Pyroglutamyl-peptidase I (PGP) (TCDM_03616) in Trypanosoma cruzi

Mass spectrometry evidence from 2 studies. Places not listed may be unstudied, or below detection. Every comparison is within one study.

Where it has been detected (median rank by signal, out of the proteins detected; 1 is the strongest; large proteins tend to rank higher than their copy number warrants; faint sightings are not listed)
  cultured cells; rank 1300 of 3400 (2 studies, 890 to 1700)
  cultured cells (Trypanosoma cruzi with Rattus norvegicus); rank 1900 of 3100 (1 study)

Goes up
  metacyclic trypomastigotes vs epimastigotes — Trypanosoma cruzi Sylvio X10 metacyclic trypomastigotes purified from culture vs Trypanosoma cruzi Sylvio X10 epimastigotes from axenic culture — 1.4-fold (n=4)